COQ2 Note:Similar to COQ2 4-hydroxybenzoate polyprenyltransferase, mitochondrial (Saccharomyces cerevisiae (strain ATCC 204508 / S288c)), Yarrowia lipolytica [YALI_ATCC20460_F002420.1]

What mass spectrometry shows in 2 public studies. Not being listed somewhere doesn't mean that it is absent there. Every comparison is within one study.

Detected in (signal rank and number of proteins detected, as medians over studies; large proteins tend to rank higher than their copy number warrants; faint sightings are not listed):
- cultured cells — rank 2000 of 4300 (2 studies, 1800 to 2200)

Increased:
- 29 h vs 8 h [Yarrowia lipolytica W29 cells in a time-course culture]: 1.5× (n=2)
- 50 h vs 8 h [Yarrowia lipolytica W29 cells in a time-course culture]: 1.6× (n=3)